# Arabidopsis thaliana MSI3 (WD-40 repeat-containing protein MSI3)

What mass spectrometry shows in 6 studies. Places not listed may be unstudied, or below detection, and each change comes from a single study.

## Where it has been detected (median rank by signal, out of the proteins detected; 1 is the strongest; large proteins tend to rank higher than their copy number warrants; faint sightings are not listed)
cell suspension culture — #2600 of 4800 (1 study)
seedling — #3200 of 6100 (3 studies, 2700 to 3500)
seed — #4700 of 7800 (1 study)

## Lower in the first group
carbon starvation vs control with carbon, in atg5 knockout — Arabidopsis thaliana plants — 2.4x (n=4)
carbon starvation vs control with carbon, in atg7 knockout — Arabidopsis thaliana plants — 1.6x (n=4)
carbon starvation vs control with carbon, in atg8 nine-gene mutant — Arabidopsis thaliana plants — 1.9x (n=4)